Title: SUFE1, SufE-like protein 1, chloroplastic/mitochondrial, Arabidopsis thaliana [Q84W65]

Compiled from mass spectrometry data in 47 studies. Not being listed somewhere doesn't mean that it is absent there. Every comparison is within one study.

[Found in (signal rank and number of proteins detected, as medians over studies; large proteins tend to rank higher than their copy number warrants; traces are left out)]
- embryo	#560 of 1900 (1 study)
- whole plant	#1200 of 4600 (5 studies, 1200 to 2100)
- leaf epidermis (Arabidopsis thaliana with Fusarium graminearum)	#1100 of 3600 (1 study)
- seedling	#1300 of 4300 (17 studies, middle half 940 to 1500)
- leaf	#1100 of 2900 (10 studies, middle half 790 to 1200)
- cell suspension culture	#1700 of 4800 (1 study)
- leaf epidermis	#1700 of 3700 (1 study)
- shoot	#2000 of 4400 (5 studies, 1100 to 2300)
- rosette	#2000 of 3800 (3 studies, 1300 to 2300)
- dry seed	#1800 of 2800 (1 study)
- root	#3200 of 6600 (3 studies, 2300 to 3300)
- mature pollen	#2400 of 3700 (1 study)
- seed	#3700 of 7800 (1 study)

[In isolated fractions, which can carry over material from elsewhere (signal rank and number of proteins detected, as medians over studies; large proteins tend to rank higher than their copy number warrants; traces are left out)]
- leaf, chloroplasts	#400 of 1400 (1 study)
- chloroplasts	#1100 of 3700 (1 study)

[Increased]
- seeds of Arabidopsis thaliana Col-0; 72 h vs 48 h after imbibition: 5.2-fold (n=3)
- whole Arabidopsis thaliana plants; var1-1 mutant vs wild type, under cold stress at 12 °C: 1.7-fold (n=3)

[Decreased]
- leaves of 5-week-old Arabidopsis thaliana Col-0 plants; 8 h high light vs normal light: 1.8-fold (n=4)
- whole seedlings of Arabidopsis thaliana Col-0 grown 3 days in the dark; 72 h white light vs 0 h (etiolated): 1.8-fold (n=3)
- 6-day-old Arabidopsis thaliana Col-0 seedlings; lincomycin vs untreated, in Col-0: 2.2-fold (n=3)
- Arabidopsis thaliana Col-0 plants; nitrogen starvation vs control with nitrogen: 1.6-fold (n=4)
- Arabidopsis thaliana plants; nitrogen starvation vs control with nitrogen, in atg5 knockout: 1.5-fold (n=4)